**Proteome of mouse caudate putamen after 6-OHDA nigral lesion and sham grafting (rows 1–244 of 1465)**

Adult C57BL/6 mice received a unilateral injection of 6-hydroxydopamine into the substantia nigra, a toxin that kills dopaminergic neurons and models Parkinson disease. A week later they received a vehicle injection into the lesioned nigra in place of a cell graft. The caudate putamen, the main striatal target of nigral dopamine neurons, was punched out seven days after this sham surgery.

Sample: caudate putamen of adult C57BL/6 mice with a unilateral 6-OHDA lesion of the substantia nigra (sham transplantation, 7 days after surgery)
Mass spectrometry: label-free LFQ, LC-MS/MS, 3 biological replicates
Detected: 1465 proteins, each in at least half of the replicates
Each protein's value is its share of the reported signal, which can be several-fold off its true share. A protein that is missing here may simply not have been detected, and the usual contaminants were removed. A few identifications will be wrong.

rank,gene_name,name,abundance (%)
1,Tuba1b,Tubulin alpha-1B chain,3.6
2,Tubb4b,Tubulin beta-4B chain,3.5
3,Actg1,"Actin, cytoplasmic 2",3.1
4,Atp1a3,Sodium/potassium-transporting ATPase subunit alpha-3,2.1
5,Ckb,Creatine kinase B-type,1.8
6,Plp1,Myelin proteolipid protein,1.8
7,Dpysl2,Dihydropyrimidinase-related protein 2,1.8
8,Atp5f1b,"ATP synthase F(1) complex catalytic subunit beta, mitochondrial",1.6
9,Gapdh,Glyceraldehyde-3-phosphate dehydrogenase,1.5
10,Sptan1,"Spectrin alpha chain, non-erythrocytic 1",1.3
11,Cltc,Clathrin heavy chain 1,1.3
12,Cnp,"2',3'-cyclic-nucleotide 3'-phosphodiesterase",1.2
13,Ywhaz,14-3-3 protein zeta/delta,1.1
14,Pkm,Pyruvate kinase PKM,1.1
15,Atp5f1a,"ATP synthase F(1) complex subunit alpha, mitochondrial",1
16,Mbp,Myelin basic protein,1
17,Ywhae,14-3-3 protein epsilon,1
18,Hspa8,Heat shock cognate 71 kDa protein,0.93
19,Calm3/Calm2/Calm1,Calmodulin-3,0.88
20,Sptbn1,"Spectrin beta chain, non-erythrocytic 1",0.84
21,Eno2,Gamma-enolase,0.83
22,Stxbp1,Syntaxin-binding protein 1,0.83
23,Tubb2a,Tubulin beta-2A chain,0.83
24,Aco2,"Aconitate hydratase, mitochondrial",0.76
25,Mdh2,"Malate dehydrogenase, mitochondrial",0.75
26,Aldoa,Fructose-bisphosphate aldolase A,0.67
27,Slc25a4,ADP/ATP translocase 1,0.67
28,Syn1,Synapsin-1,0.65
29,Vdac1,Non-selective voltage-gated ion channel VDAC1,0.62
30,Eno1,Alpha-enolase,0.58
31,Atp1b1,Sodium/potassium-transporting ATPase subunit beta-1,0.58
32,Mdh1,"Malate dehydrogenase, cytoplasmic",0.52
33,Slc1a2,Excitatory amino acid transporter 2,0.52
34,Got2,"Aspartate aminotransferase, mitochondrial",0.52
35,Ldhb,L-lactate dehydrogenase B chain,0.52
36,Gnao1,Guanine nucleotide-binding protein G(o) subunit alpha,0.51
37,Tpi1,Triosephosphate isomerase,0.51
38,Ppia,Peptidyl-prolyl cis-trans isomerase A,0.5
39,Pebp1,Phosphatidylethanolamine-binding protein 1,0.5
40,Basp1,Brain acid soluble protein 1,0.48
41,Camk2a,Calcium/calmodulin-dependent protein kinase type II subunit alpha,0.47
42,Tubb3,Tubulin beta-3 chain,0.44
43,Hsp90aa1,Heat shock protein HSP 90-alpha,0.44
44,Nefl,Neurofilament light polypeptide,0.41
45,Dnm1,Dynamin-1,0.41
46,Got1,"Aspartate aminotransferase, cytoplasmic",0.4
47,Ina,Alpha-internexin,0.39
48,Nefm,Neurofilament medium polypeptide,0.39
49,Ppp3ca,Protein phosphatase 3 catalytic subunit alpha,0.38
50,Atp6v1a,V-type proton ATPase catalytic subunit A,0.37
51,Pgk1,Phosphoglycerate kinase 1,0.37
52,Glul,Glutamine synthetase,0.36
53,Tubb5,Tubulin beta-5 chain,0.36
54,Syn2,Synapsin-2,0.36
55,Cfl1,Cofilin-1,0.36
56,Hk1,Hexokinase-1,0.35
57,Nsf,Vesicle-fusing ATPase,0.35
58,Tuba4a,Tubulin alpha-4A chain,0.35
59,Gnb2,Guanine nucleotide-binding protein G(I)/G(S)/G(T) subunit beta-2,0.34
60,Uchl1,Ubiquitin carboxyl-terminal hydrolase isozyme L1,0.34
61,Tubb4a,Tubulin beta-4A chain,0.33
62,Ap2b1,AP-2 complex subunit beta,0.33
63,Gpi,Glucose-6-phosphate isomerase,0.33
64,Gdi1,Rab GDP dissociation inhibitor alpha,0.32
65,Aldoc,Fructose-bisphosphate aldolase C,0.31
66,Thy1,Thy-1 membrane glycoprotein,0.3
67,Abat,"4-aminobutyrate aminotransferase, mitochondrial",0.29
68,Stx1b,Syntaxin-1B,0.29
69,Uqcrc1,"Cytochrome b-c1 complex subunit 1, mitochondrial",0.28
70,Syt1,Synaptotagmin-1,0.28
71,Slc25a3,Solute carrier family 25 member 3,0.28
72,Hsp90ab1,Heat shock protein HSP 90-beta,0.28
73,Pgam1,Phosphoglycerate mutase 1,0.28
74,Hspd1,"60 kDa heat shock protein, mitochondrial",0.27
75,Atp2b1,Plasma membrane calcium-transporting ATPase 1,0.26
76,Tuba1a/Tuba3a,Tubulin alpha-1A chain,0.26
77,Atp1a2,Sodium/potassium-transporting ATPase subunit alpha-2,0.26
78,Snap25,Synaptosomal-associated protein 25,0.25
79,Idh3a,"Isocitrate dehydrogenase [NAD] subunit alpha, mitochondrial",0.25
80,Uqcrc2,"Cytochrome b-c1 complex subunit 2, mitochondrial",0.25
81,Dync1h1,Cytoplasmic dynein 1 heavy chain 1,0.25
82,Arf1/Arf3/Arf2,ADP-ribosylation factor 1,0.25
83,Gnb1,Guanine nucleotide-binding protein G(I)/G(S)/G(T) subunit beta-1,0.25
84,Actn1,Alpha-actinin-1,0.24
85,Ckmt1,"Creatine kinase U-type, mitochondrial",0.24
86,Ywhaq,14-3-3 protein theta,0.24
87,Gpm6a,Neuronal membrane glycoprotein M6-a,0.23
88,Slc25a5,ADP/ATP translocase 2,0.23
89,Snca,Alpha-synuclein,0.23
90,Crmp1,Dihydropyrimidinase-related protein 1,0.22
91,Fkbp1a,Peptidyl-prolyl cis-trans isomerase FKBP1A,0.22
92,Ywhag,14-3-3 protein gamma,0.22
93,Eef1a1,Elongation factor 1-alpha 1,0.22
94,Slc25a12,"Electrogenic aspartate/glutamate antiporter SLC25A12, mitochondrial",0.21
95,Ap2a1,AP-2 complex subunit alpha-1,0.21
96,Atp5po,"ATP synthase peripheral stalk subunit OSCP, mitochondrial",0.21
97,Map1a,Microtubule-associated protein 1A,0.21
98,Prdx6,Peroxiredoxin-6,0.21
99,Atp6v1b2,"V-type proton ATPase subunit B, brain isoform",0.2
100,H4c1,Histone H4,0.2
101,Alb,Albumin,0.2
102,Slc1a3,Excitatory amino acid transporter 1,0.2
103,Myh10,Myosin-10,0.2
104,Gdi2,Rab GDP dissociation inhibitor beta,0.2
105,Map2,Microtubule-associated protein 2,0.19
106,Rab3a,Ras-related protein Rab-3A,0.19
107,Mtco2,Cytochrome c oxidase subunit 2,0.19
108,Hpca,Neuron-specific calcium-binding protein hippocalcin,0.19
109,Glud1,"Glutamate dehydrogenase 1, mitochondrial",0.19
110,Atp1a1,Sodium/potassium-transporting ATPase subunit alpha-1,0.18
111,Pacsin1,Protein kinase C and casein kinase substrate in neurons protein 1,0.18
112,Cox4i1,"Cytochrome c oxidase subunit 4 isoform 1, mitochondrial",0.18
113,Ppp2r1a,Serine/threonine-protein phosphatase 2A 65 kDa regulatory subunit A alpha isoform,0.18
114,Ywhab,14-3-3 protein beta/alpha,0.17
115,Atp2a2,Sarcoplasmic/endoplasmic reticulum calcium ATPase 2,0.17
116,Atp5pd,"ATP synthase peripheral stalk subunit d, mitochondrial",0.17
117,Ndufs1,"NADH-ubiquinone oxidoreductase 75 kDa subunit, mitochondrial",0.17
118,Vdac2,Non-selective voltage-gated ion channel VDAC2,0.17
119,Ppp1r1b,Protein phosphatase 1 regulatory subunit 1B,0.17
120,Camk2b,Calcium/calmodulin-dependent protein kinase type II subunit beta,0.17
121,Mog,Myelin-oligodendrocyte glycoprotein,0.17
122,Uba1,Ubiquitin-like modifier-activating enzyme 1,0.17
123,Ncam1,Neural cell adhesion molecule 1,0.16
124,Tnr,Tenascin-R,0.16
125,Prdx5,"Peroxiredoxin-5, mitochondrial",0.16
126,Ncdn,Neurochondrin,0.16
127,Cs,"Citrate synthase, mitochondrial",0.16
128,Actbl2,Beta-actin-like protein 2,0.16
129,Sh3gl2,Endophilin-A1,0.15
130,H2ac12/H2aj/H2ac15/…,Histone H2A type 1-H,0.15
131,Pdhb,"Pyruvate dehydrogenase E1 component subunit beta, mitochondrial",0.15
132,Snap91,Clathrin coat assembly protein AP180,0.15
133,Septin7,Septin-7,0.15
134,Gnai2,Guanine nucleotide-binding protein G(i) subunit alpha-2,0.15
135,Hist1h2bp/H2bc12/H2bc4/…,Histone H2B type 1-P,0.15
136,Vcp,Transitional endoplasmic reticulum ATPase,0.15
137,Sirt2,NAD-dependent protein deacetylase sirtuin-2,0.15
138,Cntn1,Contactin-1,0.15
139,Prdx1,Peroxiredoxin-1,0.15
140,Ldha,L-lactate dehydrogenase A chain,0.15
141,Cox6b1,Cytochrome c oxidase subunit 6B1,0.14
142,Syp,Synaptophysin,0.14
143,Ca2,Carbonic anhydrase 2,0.14
144,Sucla2,"Succinate--CoA ligase [ADP-forming] subunit beta, mitochondrial",0.14
145,Hspa4,Heat shock 70 kDa protein 4,0.14
146,Map6,Microtubule-associated protein 6,0.14
147,Ndufa4,Cytochrome c oxidase subunit NDUFA4,0.14
148,Gstm1,Glutathione S-transferase Mu 1,0.14
149,Atp6v0a1,V-type proton ATPase 116 kDa subunit a 1,0.13
150,Sod1,Superoxide dismutase [Cu-Zn],0.13
151,Ndrg2,Protein NDRG2,0.13
152,Gstp1/Gstp2,Glutathione S-transferase P 1,0.13
153,Cd81,CD81 antigen,0.13
154,Gpm6b,Neuronal membrane glycoprotein M6-b,0.13
155,Acat1,"Acetyl-CoA acetyltransferase, mitochondrial",0.13
156,Pygb,"Glycogen phosphorylase, brain form",0.13
157,Pdha1,"Pyruvate dehydrogenase E1 component subunit alpha, somatic form, mitochondrial",0.13
158,Hnrnpa2b1,Heterogeneous nuclear ribonucleoproteins A2/B1,0.12
159,Ube2v1,Ubiquitin-conjugating enzyme E2 variant 1,0.12
160,Map1b,Microtubule-associated protein 1B,0.12
161,Rab6b,Ras-related protein Rab-6B,0.12
162,Vsnl1,Visinin-like protein 1,0.12
163,Epb41l3,Band 4.1-like protein 3,0.12
164,Camkv,CaM kinase-like vesicle-associated protein,0.12
165,Atp6v0d1,V-type proton ATPase subunit d 1,0.12
166,Napb,Beta-soluble NSF attachment protein,0.12
167,Dld,"Dihydrolipoyl dehydrogenase, mitochondrial",0.12
168,Itpr1,"Inositol 1,4,5-trisphosphate-gated calcium channel ITPR1",0.12
169,Tkt,Transketolase,0.12
170,Ap2m1,AP-2 complex subunit mu,0.11
171,Nme1,Nucleoside diphosphate kinase A,0.11
172,Sfxn3,Sideroflexin-3,0.11
173,Atp5f1c,"ATP synthase F(1) complex subunit gamma, mitochondrial",0.11
174,Atp6v1e1,V-type proton ATPase subunit E 1,0.11
175,Pfkp,"ATP-dependent 6-phosphofructokinase, platelet type",0.11
176,Cap1,Adenylyl cyclase-associated protein 1,0.11
177,Arhgdia,Rho GDP-dissociation inhibitor 1,0.11
178,Rtn1,Reticulon-1,0.11
179,Vamp2,Vesicle-associated membrane protein 2,0.11
180,Rac1/Rac3/Rac2,Ras-related C3 botulinum toxin substrate 1,0.11
181,Ank2,Ankyrin-2,0.11
182,Septin6,Septin-6,0.11
183,Atp2b2,Plasma membrane calcium-transporting ATPase 2,0.11
184,Pfkm,"ATP-dependent 6-phosphofructokinase, muscle type",0.1
185,Cycs,"Cytochrome c, somatic",0.1
186,Ap2a2,AP-2 complex subunit alpha-2,0.1
187,Hnrnpk,Heterogeneous nuclear ribonucleoprotein K,0.1
188,Ywhah,14-3-3 protein eta,0.1
189,Tomm70,Mitochondrial import receptor subunit TOM70,0.1
190,Mif,Macrophage migration inhibitory factor,0.099
191,Synj1,Synaptojanin-1,0.099
192,Crym,Ketimine reductase mu-crystallin,0.099
193,Amph,Amphiphysin,0.098
194,Pde1b,"Dual specificity calcium/calmodulin-dependent 3',5'-cyclic nucleotide phosphodiesterase 1B",0.098
195,Hspa9,"Stress-70 protein, mitochondrial",0.098
196,Fscn1,Fascin,0.096
197,Immt,MICOS complex subunit Mic60,0.094
198,Dlat,"Dihydrolipoyllysine-residue acetyltransferase component of pyruvate dehydrogenase complex, mitochondrial",0.093
199,Atl1,Atlastin-1,0.093
200,Tppp,Tubulin polymerization-promoting protein,0.092
201,Ogdh,2-oxoglutarate dehydrogenase complex component E1,0.092
202,Atp6v1h,V-type proton ATPase subunit H,0.092
203,Bin1,Myc box-dependent-interacting protein 1,0.091
204,Ndufv1,"NADH dehydrogenase [ubiquinone] flavoprotein 1, mitochondrial",0.091
205,Pde10a,"cAMP and cAMP-inhibited cGMP 3',5'-cyclic phosphodiesterase 10A",0.091
206,Plcb1,"1-phosphatidylinositol 4,5-bisphosphate phosphodiesterase beta-1",0.091
207,Qdpr,Dihydropteridine reductase,0.09
208,Sdha,"Succinate dehydrogenase [ubiquinone] flavoprotein subunit, mitochondrial",0.09
209,Hspa12a,Heat shock 70 kDa protein 12A,0.09
210,Idh3g,"Isocitrate dehydrogenase [NAD] subunit gamma 1, mitochondrial",0.088
211,Vdac3,Non-selective voltage-gated ion channel VDAC3,0.087
212,Rtn3,Reticulon-3,0.087
213,Rtn4,Reticulon-4,0.086
214,Prkar2b,cAMP-dependent protein kinase type II-beta regulatory subunit,0.086
215,Cox5a,"Cytochrome c oxidase subunit 5A, mitochondrial",0.085
216,Gfap,Glial fibrillary acidic protein,0.085
217,Ppp3r1,Calcineurin subunit B type 1,0.083
218,Dnm1l,Dynamin-1-like protein,0.083
219,Capza2,F-actin-capping protein subunit alpha-2,0.083
220,Hspe1,"10 kDa heat shock protein, mitochondrial",0.08
221,Bcan,Brevican core protein,0.079
222,Gnal,Guanine nucleotide-binding protein G(olf) subunit alpha,0.079
223,Cand1,Cullin-associated NEDD8-dissociated protein 1,0.079
224,Prdx2,Peroxiredoxin-2,0.078
225,Prkcg,Protein kinase C gamma type,0.078
226,Actr3,Actin-related protein 3,0.077
227,Rab3c,Ras-related protein Rab-3C,0.077
228,Rps27a/Uba52/Ubb/…,Ubiquitin-ribosomal protein eS31 fusion protein,0.077
229,Wdr1,WD repeat-containing protein 1,0.077
230,Gda,Guanine deaminase,0.076
231,Slc25a11,Mitochondrial 2-oxoglutarate/malate carrier protein,0.076
232,Mapt,Microtubule-associated protein tau,0.075
233,Nfasc,Neurofascin,0.075
234,Stx1a,Syntaxin-1A,0.075
235,Eef2,Elongation factor 2,0.075
236,Sv2b,Synaptic vesicle glycoprotein 2B,0.074
237,Pcp4,Calmodulin regulator protein PCP4,0.074
238,Pdia3,Protein disulfide-isomerase A3,0.074
239,Atp5f1d,"ATP synthase F(1) complex subunit delta, mitochondrial",0.074
240,Akap5,A-kinase anchor protein 5,0.074
241,Npepps,Puromycin-sensitive aminopeptidase,0.074
242,Acot7,Cytosolic acyl coenzyme A thioester hydrolase,0.073
243,Atp6v1g2,V-type proton ATPase subunit G 2,0.073
244,Stip1,Stress-induced-phosphoprotein 1,0.073

Tubulins, actin, the neuronal sodium pump subunit Atp1a3 and glycolytic enzymes lead the list, as expected for brain tissue. Myelin proteins such as Plp1, Cnp and Mbp rank high, reflecting fibre bundles that run through the striatum, and hemoglobin chains come from blood in the tissue.